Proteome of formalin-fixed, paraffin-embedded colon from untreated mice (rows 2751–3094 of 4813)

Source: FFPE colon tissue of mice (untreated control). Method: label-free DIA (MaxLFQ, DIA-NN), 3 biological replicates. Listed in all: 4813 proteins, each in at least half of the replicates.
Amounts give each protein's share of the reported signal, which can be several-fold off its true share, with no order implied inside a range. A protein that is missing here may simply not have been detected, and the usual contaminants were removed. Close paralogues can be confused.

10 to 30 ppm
Abcb10 ATP-binding cassette sub-family B member 10, mitochondrial
Abcf3 ATP-binding cassette sub-family F member 3
Abhd12 Lysophosphatidylserine lipase ABHD12
Abhd6 Monoacylglycerol lipase ABHD6
Abr Active breakpoint cluster region-related protein
Abraxas2 BRISC complex subunit Abraxas 2
Acot7 Cytosolic acyl coenzyme A thioester hydrolase
Acox1 Peroxisomal acyl-coenzyme A oxidase 1
Acox3 Peroxisomal acyl-coenzyme A oxidase 3
Acsf3 Malonate--CoA ligase ACSF3, mitochondrial
Adcy5 Adenylate cyclase type 5
Adi1 Acireductone dioxygenase
Adnp Activity-dependent neuroprotector homeobox protein
Afg2a ATPase family gene 2 protein homolog A
Aftph Aftiphilin
Agpat1 1-acyl-sn-glycerol-3-phosphate acyltransferase alpha
Aida Axin interactor, dorsalization-associated protein
Aifm2 Ferroptosis suppressor protein 1
Akap1 A-kinase anchor protein 1, mitochondrial
Akap13 A-kinase anchor protein 13
Akap8 A-kinase anchor protein 8
Akap9 A-kinase anchor protein 9
Akt1s1 Proline-rich AKT1 substrate 1
Aldh1a7 Aldehyde dehydrogenase, cytosolic 1
Aldoc Fructose-bisphosphate aldolase C
Amfr E3 ubiquitin-protein ligase AMFR
Ankfy1 Rabankyrin-5
Ap3m1 AP-3 complex subunit mu-1
Arfgef2 Brefeldin A-inhibited guanine nucleotide-exchange protein 2
Arfip2 Arfaptin-2
Arhgef1 Rho guanine nucleotide exchange factor 1
Arhgef7 Rho guanine nucleotide exchange factor 7
Atp6v0a1 V-type proton ATPase 116 kDa subunit a 1
Atp6v1h V-type proton ATPase subunit H
B3gnt7 UDP-GlcNAc:betaGal beta-1,3-N-acetylglucosaminyltransferase 7
B4galnt3 Beta-1,4-N-acetylgalactosaminyltransferase 3
Bcs1l Mitochondrial chaperone BCS1
Borcs6 BLOC-1-related complex subunit 6
Brix1 Ribosome biogenesis protein BRX1 homolog
Brox BRO1 domain-containing protein BROX
Bst2 Bone marrow stromal antigen 2
Capn5 Calpain-5
Casp8 Caspase-8
Cbr4 3-oxoacyl-[acyl-carrier-protein] reductase
Cc2d1b Coiled-coil and C2 domain-containing protein 1B
Ccdc12 Coiled-coil domain-containing protein 12
Ccdc127 Coiled-coil domain-containing protein 127
Ccdc93 Coiled-coil domain-containing protein 93
Ccs Copper chaperone for superoxide dismutase
Cd38 ADP-ribosyl cyclase/cyclic ADP-ribose hydrolase 1
Cda Cytidine deaminase
Cdk5rap3 CDK5 regulatory subunit-associated protein 3
Cdkn1b Cyclin-dependent kinase inhibitor 1B
Ces2g Carboxylic ester hydrolase
Cfdp1 Craniofacial development protein 1
Cfh Complement factor H
Chchd1 Small ribosomal subunit protein mS37
Chlsn Cholesin
Chmp4c Charged multivesicular body protein 4c
Clca4a Calcium-activated chloride channel regulator 4A
Clcn2 Chloride channel protein 2
Clip1 CAP-Gly domain-containing linker protein 1
Clpb Mitochondrial disaggregase
Clpx ATP-dependent clpX-like chaperone, mitochondrial
Cnot2 CCR4-NOT transcription complex subunit 2
Cnot3 CCR4-NOT transcription complex subunit 3
Cnp 2',3'-cyclic-nucleotide 3'-phosphodiesterase
Coa3 Cytochrome c oxidase assembly factor 3 homolog, mitochondrial
Cobll1 Cordon-bleu protein-like 1
Cog6 Conserved oligomeric Golgi complex subunit 6
Col4a5 Col4a5 protein
Col6a5 Collagen alpha-5(VI) chain
Commd1 COMM domain-containing protein 1
Coq4 Ubiquinone biosynthesis protein COQ4 homolog, mitochondrial
Cox6a1 Cytochrome c oxidase subunit 6A1, mitochondrial
Cox7b Cytochrome c oxidase subunit 7B, mitochondrial
Cpd Carboxypeptidase D
Cpsf1 Cleavage and polyadenylation specificity factor subunit 1
Cpsf3 Cleavage and polyadenylation specificity factor subunit 3
Cpsf7 Cleavage and polyadenylation specificity factor subunit 7
Crkl Crk-like protein
Csk Tyrosine-protein kinase CSK
Cstf1 Cleavage stimulation factor subunit 1
Ctps1 CTP synthase 1
Cttnbp2nl CTTNBP2 N-terminal-like protein
Cul2 Cullin-2
Cyb5r1 NADH-cytochrome b5 reductase 1
Cyth2 Cytohesin-2
Dab2ip Disabled homolog 2-interacting protein
Dapk3 Death-associated protein kinase 3
Dbr1 Lariat debranching enzyme
Dctpp1 dCTP pyrophosphatase 1
Decr2 Peroxisomal 2,4-dienoyl-CoA reductase [(3E)-enoyl-CoA-producing]
Dek Protein DEK
Dhx30 ATP-dependent RNA helicase DHX30
Dis3 Exosome complex exonuclease RRP44
Dnajb5 DnaJ homolog subfamily B member 5
Dnajc10 DnaJ homolog subfamily C member 10
Dnajc9 DnaJ homolog subfamily C member 9
Dpp7 Dipeptidyl peptidase 2
Drg1 Developmentally-regulated GTP-binding protein 1
Dtx3l E3 ubiquitin-protein ligase DTX3L
Duox2 Dual oxidase 2
Eci2 Enoyl-CoA delta isomerase 2
Efemp2 EGF-containing fibulin-like extracellular matrix protein 2
Elmo1 Engulfment and cell motility protein 1
Eloc Elongin-C
Emc3 ER membrane protein complex subunit 3
Eml3 Echinoderm microtubule-associated protein-like 3
Enpep Glutamyl aminopeptidase
Ephb4 Ephrin type-B receptor 4
Eps8 Epidermal growth factor receptor kinase substrate 8
Esrp1 Epithelial splicing regulatory protein 1
Esrp2 Epithelial splicing regulatory protein 2
Etv6 Transcription factor ETV6
Evpl Envoplakin
Exoc1 Exocyst complex component 1
Exoc8 Exocyst complex component 8
Exosc7 Exosome complex exonuclease RRP42
Fads2 Acyl-CoA 6-desaturase
Fam20b Glycosaminoglycan xylosylkinase
Fam3b Protein FAM3B
Fam83e Protein FAM83E
Farp1 FERM, ARHGEF and pleckstrin domain-containing protein 1
Fbxo22 F-box only protein 22
Fbxo6 F-box only protein 6
Fgl2 Fibroleukin
Fxr2 RNA-binding protein FXR2
Galnt12 Polypeptide N-acetylgalactosaminyltransferase 12
Galnt2 Polypeptide N-acetylgalactosaminyltransferase 2
Gapvd1 GTPase-activating protein and VPS9 domain-containing protein 1
Gba1 Lysosomal acid glucosylceramidase
Gbf1 Golgi-specific brefeldin A-resistance guanine nucleotide exchange factor 1
Gc Vitamin D-binding protein
Gfm2 Ribosome-releasing factor 2, mitochondrial
Gimap4 GTPase IMAP family member 4
Gipc2 PDZ domain-containing protein GIPC2
Gltp Glycolipid transfer protein
Gnai2 Guanine nucleotide-binding protein G(i) subunit alpha-2
Gnl3 Guanine nucleotide-binding protein-like 3
Gosr1 Golgi SNAP receptor complex member 1
Gpaa1 GPI-anchor transamidase component GPAA1
Gpkow G-patch domain and KOW motifs-containing protein
Gpt Alanine aminotransferase 1
Gstk1 Glutathione S-transferase kappa 1
Hectd1 E3 ubiquitin-protein ligase HECTD1
Hhatl Protein-cysteine N-palmitoyltransferase HHAT-like protein
Hmbs Porphobilinogen deaminase
Hmcn2 Hemicentin-2
Hpgd 15-hydroxyprostaglandin dehydrogenase [NAD(+)]
Hrg Histidine-rich glycoprotein
Hsd3b3 3 beta-hydroxysteroid dehydrogenase/Delta 5-->4-isomerase type 3
Hsdl1 Inactive hydroxysteroid dehydrogenase-like protein 1
Htatip2 Protein HTATIP2
Htra2 Serine protease HTRA2, mitochondrial
Ighm Immunoglobulin heavy constant mu
Igkv5-48 Immunoglobulin kappa variable 5-48
Ik Protein Red
Inpp5a Inositol polyphosphate-5-phosphatase A
Inpp5j Phosphatidylinositol 4,5-bisphosphate 5-phosphatase A
Ints1 Integrator complex subunit 1
Ipo9 Importin-9
Itch E3 ubiquitin-protein ligase Itchy
Itgb5 Integrin beta-5
Itm2b Integral membrane protein 2B
Itpr1 Inositol 1,4,5-trisphosphate-gated calcium channel ITPR1
Itsn2 Intersectin-2
Jph1 Junctophilin-1
Jpt1 Jupiter microtubule associated homolog 1
Jpt2 Jupiter microtubule associated homolog 2
Klhl40 Kelch-like protein 40
Kpna3 Importin subunit alpha-4
L2hgdh L-2-hydroxyglutarate dehydrogenase, mitochondrial
Lars2 Probable leucine--tRNA ligase, mitochondrial
Ldah Lipid droplet-associated hydrolase
Limd1 LIM domain-containing protein 1
Lipe Hormone-sensitive lipase
Llgl2 LLGL scribble cell polarity complex component 2
Lss Lanosterol synthase
Lyar Cell growth-regulating nucleolar protein
Man2b2 Epididymis-specific alpha-mannosidase
Map1a Microtubule-associated protein 1A
Map1s Microtubule-associated protein 1S
Mapkapk2 MAP kinase-activated protein kinase 2
Mapt Microtubule-associated protein tau
Mars2 Methionine--tRNA ligase, mitochondrial
Matn2 Matrilin-2
Max Protein max
Mbp Myelin basic protein
Mcrip1 Mapk-regulated corepressor-interacting protein 1
Mdp1 Magnesium-dependent phosphatase 1
Mettl26 Methyltransferase-like 26
Micu1 Calcium uptake protein 1, mitochondrial
Mindy1 Ubiquitin carboxyl-terminal hydrolase MINDY-1
Mrpl1 Large ribosomal subunit protein uL1m
Mrpl49 Large ribosomal subunit protein mL49
Mrpl9 Large ribosomal subunit protein bL9m
Mrps15 Small ribosomal subunit protein uS15m
Mrps22 Small ribosomal subunit protein mS22
Mrps31 Small ribosomal subunit protein mS31
Mrps6 Small ribosomal subunit protein bS6m
Mrtfb Myocardin-related transcription factor B
Mtmr9 Myotubularin-related protein 9
Myd88 Myeloid differentiation primary response protein MyD88
Naa25 N-alpha-acetyltransferase 25, NatB auxiliary subunit
Naglu Alpha-N-acetylglucosaminidase
Ncbp1 Nuclear cap-binding protein subunit 1
Nck2 Cytoplasmic protein NCK2
Nemf Ribosome quality control complex subunit NEMF
Nfic Nuclear factor 1 C-type
Nfkb1 Nuclear factor NF-kappa-B p105 subunit
Ngly1 Peptide-N(4)-(N-acetyl-beta-glucosaminyl)asparagine amidase
Nipsnap3b Protein NipSnap homolog 3B
Nmi N-myc-interactor
Nop2 28S rRNA (cytosine-C(5))-methyltransferase
Nos1 Nitric oxide synthase 1
Nt5c3b 7-methylguanosine phosphate-specific 5'-nucleotidase
Nt5dc1 5'-nucleotidase domain-containing protein 1
Nt5dc3 5'-nucleotidase domain-containing protein 3
Nudt2 Bis(5'-nucleosyl)-tetraphosphatase [asymmetrical]
Nudt21 Cleavage and polyadenylation specificity factor subunit 5
Nudt4 Diphosphoinositol polyphosphate phosphohydrolase 2
Oga Protein O-GlcNAcase
Osgep tRNA N6-adenosine threonylcarbamoyltransferase
Oxa1l Mitochondrial inner membrane protein OXA1L
Pafah1b2 Platelet-activating factor acetylhydrolase IB subunit alpha2
Parp1 Poly [ADP-ribose] polymerase 1
Pctp Phosphatidylcholine transfer protein
Pdp2 [Pyruvate dehydrogenase [acetyl-transferring]]-phosphatase 2, mitochondrial
Pdzk1ip1 PDZK1-interacting protein 1
Pex39 Peroxisomal biogenesis factor 39
Pggt1b Geranylgeranyl transferase type-1 subunit beta
Pip4k2c Phosphatidylinositol 5-phosphate 4-kinase type-2 gamma
Pkn2 Serine/threonine-protein kinase N2
Pla2g4a Cytosolic phospholipase A2
Plaat3 Phospholipase A and acyltransferase 3
Pld1 Phospholipase D1
Plrg1 Pleiotropic regulator 1
Pml Protein PML
Podn Podocan
Polb DNA polymerase beta
Poldip3 Polymerase delta-interacting protein 3
Polr1c DNA-directed RNA polymerases I and III subunit RPAC1
Polr2h DNA-directed RNA polymerases I, II, and III subunit RPABC3
Pon2 Serum paraoxonase/arylesterase 2
Ppcs Phosphopantothenate--cysteine ligase
Ppme1 Protein phosphatase methylesterase 1
Ppp1r14b Protein phosphatase 1 regulatory subunit 14B
Ppp2r2d Serine/threonine-protein phosphatase 2A 55 kDa regulatory subunit B delta isoform
Ppp3cb Serine/threonine-protein phosphatase 2B catalytic subunit beta isoform
Ppp4r3a Serine/threonine-protein phosphatase 4 regulatory subunit 3A
Ppp5c Serine/threonine-protein phosphatase 5
Pqbp1 Polyglutamine-binding protein 1
Prkcb Protein kinase C beta type
Prkra Interferon-inducible double-stranded RNA-dependent protein kinase activator A
Prnp Major prion protein
Prpf38b Pre-mRNA-splicing factor 38B
Prune1 Exopolyphosphatase PRUNE1
Psat1 Phosphoserine aminotransferase
Psip1 PC4 and SFRS1-interacting protein
Ptar1 Protein prenyltransferase alpha subunit repeat-containing 1
Ptk2 Focal adhesion kinase 1
Ptk7 Inactive tyrosine-protein kinase 7
Ptprn2 Receptor-type tyrosine-protein phosphatase N2
Pym1 Partner of Y14 and mago
Q91Z58 Uncharacterized protein C6orf132 homolog
Rab23 Ras-related protein Rab-23
Rab3gap1 Rab3 GTPase-activating protein catalytic subunit
Rab3gap2 Rab3 GTPase-activating protein non-catalytic subunit
Rabggta Geranylgeranyl transferase type-2 subunit alpha
Rbck1 RanBP-type and C3HC4-type zinc finger-containing protein 1
Rbm10 RNA-binding protein 10
Rbp1 Retinol-binding protein 1
Rdh14 Retinol dehydrogenase 14
Reep6 Receptor expression-enhancing protein 6
Relch RAB11-binding protein RELCH
Rgs10 Regulator of G-protein signaling 10
Rigi Antiviral innate immune response receptor RIG-I
Rpa1 Replication protein A 70 kDa DNA-binding subunit
Rpa2 Replication protein A 32 kDa subunit
Rraga Ras-related GTP-binding protein A
Rrp12 RRP12-like protein
Rsl1d1 Ribosomal L1 domain-containing protein 1
Rtn4ip1 NAD(P)H oxidoreductase RTN4IP1, mitochondrial
Sart1 U4/U6.U5 tri-snRNP-associated protein 1
Scrn1 Secernin-1
Sdcbp2 Syntenin-2
Sdsl Serine dehydratase-like
Sepsecs O-phosphoseryl-tRNA(Sec) selenium transferase
Setd3 Actin-histidine N-methyltransferase
Sfxn5 Sideroflexin-5
Sh2d4a SH2 domain-containing protein 4A
Shc1 SHC-transforming protein 1
Smarcc1 SWI/SNF complex subunit SMARCC1
Sp100 Nuclear autoantigen Sp-100
Spint2 Kunitz-type protease inhibitor 2
Sptlc1 Serine palmitoyltransferase 1
Srgap2 SLIT-ROBO Rho GTPase-activating protein 2
Srp54 Signal recognition particle subunit SRP54
Srprb Signal recognition particle receptor subunit beta
Ssr3 Translocon-associated protein subunit gamma
Stab1 Stabilin-1
Stat5b Signal transducer and activator of transcription 5B
Stbd1 Starch-binding domain-containing protein 1
Stx8 Syntaxin-8
Syn1 Synapsin-1
Synj2bp Synaptojanin-2-binding protein
Szrd1 SUZ RNA-binding domain-containing
Tbc1d15 TBC1 domain family member 15
Tbc1d2 TBC1 domain family member 2A
Tcap Telethonin
Tfrc Transferrin receptor protein 1
Tmem260 Protein O-mannosyl-transferase TMEM260
Tmod1 Tropomodulin-1
Tmx1 Thioredoxin-related transmembrane protein 1
Tnpo3 Transportin-3
Trappc1 Trafficking protein particle complex subunit 1
Trim31 E3 ubiquitin-protein ligase TRIM31
Trim56 E3 ubiquitin-protein ligase TRIM56
Triobp TRIO and F-actin-binding protein
Trip11 Thyroid hormone receptor interactor 11
Trmt112 Multifunctional methyltransferase subunit TRM112-like protein
Trpm4 Transient receptor potential cation channel subfamily M member 4
Ube2r2 Ubiquitin-conjugating enzyme E2 R2
Ubxn6 UBX domain-containing protein 6
Uckl1 Uridine-cytidine kinase-like 1
Umps Uridine 5'-monophosphate synthase
Usp4 Ubiquitin carboxyl-terminal hydrolase 4
Vipas39 Spermatogenesis-defective protein 39 homolog
Vps26c Vacuolar protein sorting-associated protein 26C
Vps52 Vacuolar protein sorting-associated protein 52 homolog
Vrk2 Serine/threonine-protein kinase VRK2
Wdr13 WD repeat-containing protein 13
Wdr18 WD repeat-containing protein 18
Wdr48 WD repeat-containing protein 48
Wfs1 Wolframin
Wipf1 WAS/WASL-interacting protein family member 1
Wipi2 WD repeat domain phosphoinositide-interacting protein 2
Xrcc1 DNA repair protein XRCC1
Xrn1 5'-3' exoribonuclease 1
Yy1 Transcriptional repressor protein YY1
Zcchc8 Zinc finger CCHC domain-containing protein 8
Zdhhc5 Palmitoyltransferase ZDHHC5
Zmpste24 CAAX prenyl protease 1 homolog